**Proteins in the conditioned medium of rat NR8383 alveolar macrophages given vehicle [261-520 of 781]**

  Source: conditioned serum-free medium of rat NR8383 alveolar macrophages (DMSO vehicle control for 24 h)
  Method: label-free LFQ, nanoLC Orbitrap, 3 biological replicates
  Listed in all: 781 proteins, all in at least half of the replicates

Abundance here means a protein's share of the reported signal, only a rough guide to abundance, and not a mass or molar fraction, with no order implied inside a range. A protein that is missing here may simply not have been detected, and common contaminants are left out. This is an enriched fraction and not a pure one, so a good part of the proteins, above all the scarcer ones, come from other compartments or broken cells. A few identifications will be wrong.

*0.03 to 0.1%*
  A1m
  Acly
  Aldh9a1
  Anp32b
  Anpep
  Arpc5
  Banf1
  Blvra
  Capn2
  Cast
  Cbr1
  Cdc42
  Cfd
  Copb1
  Ctsc
  Ctss
  Dpp3
  Eif2s1
  Eif3c
  Gaa
  Gpx1
  H2az1
  Hnrnpf
  Hspa13
  Lrrfip1
  Me1
  Met
  Mgll
  Nherf1
  Niban1
  Niban2
  Nsfl1c
  Nucb2
  Nutf2
  Otub1
  Pafah1b1
  Pgm1
  Plod1
  Ppid
  Psma5
  Psmc1
  Psmc2
  Psmd1
  Psmd2
  Ptbp1
  Ptges3
  Qsox1
  Rpl12
  Rpl13
  Rpl17
  Rpl27
  Rpl7
  Rpl8
  Rplp0
  Rps11
  Rps2
  Rps4x
  Rps5
  Septin11
  Septin9
  Serbp1
  Set
  Tars1
  Tpm2/Tpm1
  Tuba1c
  Uchl3
  Uso1
  Vwa5a

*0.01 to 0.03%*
  Aco2
  Acp1
  Actr1a
  Adam17
  Adk
  Anxa6
  Ap1b1
  Apeh
  Arcn1
  Arg1
  Asl
  Atox1
  Atp5f1b
  Atp6ap1
  Atp6v1c1
  Bcat1
  Bin2
  C1qbp
  Cand1
  Caprin1
  Cat
  Ccl3
  Cd9
  Cdc37
  Cdv3
  Col1a1
  Copb2
  Coro1b
  Coro7
  Cpped1
  Crk
  Cs
  Ctbs
  Ctsh
  Dab2
  Dars1
  Dbnl
  Dctn2
  Ddx1
  Dld
  Dnajb11
  Dnm1l
  Dnm2
  Dpp7
  Dync1li1
  Echdc1
  Efhd2
  Eif3a
  Eif3b
  Eif3d
  Eif3h
  Eif3i
  Eif3j
  Eif5
  Eif5b
  Eif6
  Eml2
  Enoph1
  Erp29
  Etf1
  Farsa
  Fh
  Fkbp4
  Flnc
  Fth1
  Fubp1
  Fuca1
  Galm
  Gbp2
  Gclc
  Gdf15
  Gdi1
  Glrx3
  Gmfb
  Gpd1
  Gphn
  Grb2
  Gss
  Gsta3/Gsta5
  Gys1
  Hagh
  Hdgf
  Hk2
  Hmgn5
  Hnrnpc
  Hnrnpd
  Hnrnpl
  Hspa9
  Hsph1
  Hyou1
  Icam1
  Il1rap
  Impdh2
  Itpa
  Jpt1
  Jpt2
  Kars1
  Khsrp
  Kif5b
  Ldhb
  Lypla2
  Mat2a
  Myl12b/Rlc-a
  Naga
  Nagk
  Ncf2
  Ndrg1
  Nedd8
  Nit2
  Nmt1
  Nploc4
  Npm1
  Nudc
  Oat
  Pacsin2
  Pafah1b2
  Paics
  Pcmt1
  Pcna
  Pdlim5
  Pepd
  Pfdn2
  Pfkl
  Plec
  Plek
  Plod3
  Ppp1ca/Ppp1cb
  Ppp2ca/Ppp2cb
  Prdx3
  Prkar1a
  Prkcd
  Psma6
  Psma7
  Psmc5
  Q5U2Q3 Ester hydrolase C11orf54 homolog
  Qars1
  Qdpr
  Rab11b/Rab11a
  Rab1A
  Rab7a
  Rad23b
  Rbmxrtl/Rbmxl1
  Renbp
  Rpl10
  Rpl11
  Rpl14
  Rpl21
  Rpl22
  Rpl24
  Rpl3
  Rpl30
  Rpl6
  Rpl7a
  Rps10
  Rps13
  Rps15a
  Rps16
  Rps18
  Rps19
  Rps20
  Rps24
  Rps25
  Rps27a/Uba52/Ubb/…
  Rps6
  Rps7
  Rps9
  Sars1
  Scpep1
  Sdcbp
  Septin2
  Septin7
  Sirpa
  Skp1
  Snx1
  Snx5
  Sqstm1
  Stat3
  Stmn1
  Strap
  Sub1
  Tbca
  Tpp2
  Txndc12
  Txnl1
  Uba5
  Ube2v2
  Ufc1
  Vars1
  Vps26a
  Vps29
  Washc2
  Ybx3